GRX4 (Monothiol glutaredoxin-4), Saccharomyces cerevisiae

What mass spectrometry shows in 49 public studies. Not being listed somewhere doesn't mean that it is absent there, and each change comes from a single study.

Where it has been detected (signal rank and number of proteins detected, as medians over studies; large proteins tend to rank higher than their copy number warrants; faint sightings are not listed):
* meiotic cells	no. 1200 of 2600 (1 study)
* colonies	no. 1200 of 2500 (1 study)
* cultured cells	no. 1500 of 3600 (43 studies, middle half 950 to 1900)

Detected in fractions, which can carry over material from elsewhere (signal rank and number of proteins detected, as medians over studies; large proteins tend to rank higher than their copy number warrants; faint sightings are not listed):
* cultured cells, nucleus	no. 720 of 3300 (1 study)
* cultured cells, soluble fraction	no. 690 of 2700 (1 study)

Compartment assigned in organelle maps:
* cytosol	yeast cells

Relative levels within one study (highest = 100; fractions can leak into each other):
* fractions of cultured cells: cytosol 100, 3,000 g pellet 46, 6,000 g pellet 46, 12,000 g pellet 36, down to 78,000 g pellet 4

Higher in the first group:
* psr1 psr2 double deletion vs wild type [Saccharomyces cerevisiae P1 strain colonies grown 4 days on GMA medium]: 1.8-fold (n=3)
* 42 °C for 30 min then recovery at 25 °C vs 25 °C [soluble fraction of Saccharomyces cerevisiae cultures]: 2.1-fold (n=3)
* 42 °C for 60 min vs 25 °C, Hsf1-depleted Msn2/4-deleted cells [Saccharomyces cerevisiae cells]: 3-fold (n=3)
* 37 °C for 60 min vs 25 °C, Hsf1-depleted Msn2/4-deleted cells [Saccharomyces cerevisiae cells]: 2.2-fold (n=3)
* Hsf1 depletion with Msn2/Msn4 deletion vs wild type, at 37 °C for 60 min [Saccharomyces cerevisiae cells]: 5.1-fold (n=3)
* atg13 deletion vs wild type, both under nitrogen starvation [Saccharomyces cerevisiae W303-derived yeast cells]: 1.5-fold (n=3)
* ethanol vs glucose as carbon source, wild type [Saccharomyces cerevisiae cells]: 1.6-fold (n=4)
* oleate vs glucose as carbon source [whole cells of Saccharomyces cerevisiae strain BY4741]: 1.6-fold (n=4)

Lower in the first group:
* 46 °C for 30 min vs 25 °C [soluble fraction of Saccharomyces cerevisiae cultures]: 2.2-fold (n=3)
* nitrogen limitation (C/N 50) vs carbon limitation [Saccharomyces cerevisiae chemostat cultures at dilution rate 0.2 per hour]: 1.4-fold (n=2)
* rrp6 deletion vs wild type, both naive [Saccharomyces cerevisiae BY4741 rrp6 deletion cells vs Saccharomyces cerevisiae BY4741 wild-type cells]: 2.9-fold (n=4)
* prior heat shock vs no heat shock, 1 h glucose starvation [haploid Saccharomyces cerevisiae cells grown in SCD medium]: 1.6-fold (n=4)